## ZNF768 immunoprecipitation from human Raji Burkitt lymphoma cells

ZNF768 is a zinc finger protein that binds a motif in the core of mammalian-wide interspersed repeats (MIRs), mostly at promoters of expressed genes. Its N-terminus carries a heptad-repeat array resembling the C-terminal domain of RNA polymerase II. Endogenous ZNF768 was immunoprecipitated from Raji B cell lysates with a monoclonal antibody and compared with a pull-down using an unrelated antibody of the same subclass (against Pes1).

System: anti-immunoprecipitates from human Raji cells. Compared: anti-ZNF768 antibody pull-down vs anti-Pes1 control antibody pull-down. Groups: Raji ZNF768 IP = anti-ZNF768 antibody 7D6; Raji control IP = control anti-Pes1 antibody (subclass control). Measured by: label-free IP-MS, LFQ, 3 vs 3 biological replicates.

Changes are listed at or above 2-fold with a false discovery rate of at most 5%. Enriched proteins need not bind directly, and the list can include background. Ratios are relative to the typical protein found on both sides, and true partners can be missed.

Of 284 proteins compared, 32 were enriched.

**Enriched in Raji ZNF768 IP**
symbol	protein	fold	replicates agreeing
ZNF768	Zinc finger protein 768	790x	3/3
USP13	Ubiquitin carboxyl-terminal hydrolase 13	190x	3/3
KIF2A	Kinesin-like protein KIF2A	110x	3/3
ELP3	Elongator complex protein 3	98x	3/3
ELP1	Elongator complex protein 1	98x	3/3
ELP2	Elongator complex protein 2	33x	3/3
KIF2C	Kinesin-like protein KIF2C	31x	3/3
SQSTM1	Sequestosome-1	29x	3/3
SDF4	45 kDa calcium-binding protein	12x	3/3
EXOSC2	Exosome complex component RRP4	10x	3/3
PGAM5	Serine/threonine-protein phosphatase PGAM5, mitochondrial	7x	3/3
YBX1	Y-box-binding protein 1	6.4x	3/3
RRBP1	Ribosome-binding protein 1	5.2x	3/3
CCDC47	PAT complex subunit CCDC47	4.6x	3/3
MATR3	Matrin-3	3.9x	3/3
ILF3	Interleukin enhancer-binding factor 3	3.1x	3/3
HNRNPC	Heterogeneous nuclear ribonucleoproteins C1/C2	2.9x	3/3
RPS12	Small ribosomal subunit protein eS12	2.7x	3/3
ESRRA	Steroid hormone receptor ERR1	2.7x	3/3
RPL31	Large ribosomal subunit protein eL31	2.7x	3/3
SRSF3	Serine/arginine-rich splicing factor 3	2.4x	3/3
RPS29	Small ribosomal subunit protein uS14	2.4x	3/3
RPS27A	Ubiquitin-ribosomal protein eS31 fusion protein	2.4x	3/3

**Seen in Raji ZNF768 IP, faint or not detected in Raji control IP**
symbol	protein	replicates detected
MSANTD4	Myb/SANT-like DNA-binding domain-containing protein 4	3/3
HERC2	E3 ubiquitin-protein ligase HERC2	3/3
CXorf38	Uncharacterized protein CXorf38	3/3
MRPS28	Small ribosomal subunit protein bS1m	3/3
MRPS26	Small ribosomal subunit protein mS26	3/3
MRPS35	Small ribosomal subunit protein mS35	3/3
NIPSNAP2	Protein NipSnap homolog 2	3/3
DDX20	Probable ATP-dependent RNA helicase DDX20	3/3
STAU1	Double-stranded RNA-binding protein Staufen homolog 1	3/3

ZNF768 itself is the most enriched protein; also strongly enriched are the deubiquitinase USP13, the kinesins KIF2A and KIF2C, and the three Elongator subunits ELP1, ELP2 and ELP3. The control uses a different antibody, so some enriched proteins may reflect cross-reactivity of the ZNF768 antibody and not true binding partners.